ATXN2L – Ataxin 2 like, Bos taurus

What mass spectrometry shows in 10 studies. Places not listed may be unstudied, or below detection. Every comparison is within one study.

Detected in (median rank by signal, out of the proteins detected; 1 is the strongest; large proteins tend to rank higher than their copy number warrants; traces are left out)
* MDBK cells (Bos taurus with Caprine alphaherpesvirus 1) [no. 460 of 3100 (1 study)]
* MDBK cells [no. 480 of 3100 (1 study)]
* testis [no. 950 of 4400 (1 study)]
* blastocyst [no. 850 of 2200 (2 studies, 710 to 1000)]
* arcuate nucleus [no. 1300 of 4300 (1 study)]
* granulosa cells [no. 1500 of 4100 (1 study)]
* 8-12 cell embryo [no. 1100 of 1600 (1 study)]
* cumulus cells [no. 1200 of 2100 (1 study)]
* rumen epithelium [no. 1600 of 3000 (1 study)]
* anterior pituitary [no. 2500 of 3800 (1 study)]

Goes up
* blastocyst vs 8-12 cell stage, in pools of 4 in vivo-developed embryos from Holstein donor cows: 7.6× (n=4)